## Lipid changes in human A549 cells infected with Rickettsia parkeri (reversed-phase LC-MS, negative mode)

Human A549 lung epithelial cells were infected with the spotted fever group bacterium Rickettsia parkeri for four days and compared with mock-infected cells. Rickettsia species are obligate intracellular bacteria that live free in the host cytosol and have lost many biosynthetic pathways, so they rely on host metabolites. Infected cell extracts therefore contain both host and bacterial material.

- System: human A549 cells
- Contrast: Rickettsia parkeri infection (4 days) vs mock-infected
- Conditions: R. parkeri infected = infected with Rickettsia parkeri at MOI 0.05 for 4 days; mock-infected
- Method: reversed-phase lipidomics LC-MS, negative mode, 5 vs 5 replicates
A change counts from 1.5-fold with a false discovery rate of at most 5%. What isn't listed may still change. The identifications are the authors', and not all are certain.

Of 434 compounds compared, 6 were higher and none lower in “R. parkeri infected” than in “mock-infected”.

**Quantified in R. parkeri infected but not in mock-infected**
molecule	replicates_detected
PG O-16:0_16:0	5/5
PG O-16:1_16:0	5/5
PG O-18:1_16:0	5/5
PG O-16:0_18:2	5/5
PG O-14:0_16:0	5/5
PG O-16:1_14:0	5/5

The six lipids that passed the test are all phosphatidylglycerol species assigned ether-linked chains, and each was detected only in infected cells. Phosphatidylglycerol is a common bacterial membrane lipid, but ether-linked lipids are unusual in bacteria, so their origin, bacterial or host, is uncertain. The ether-chain assignments come from automated annotation and should be treated as tentative.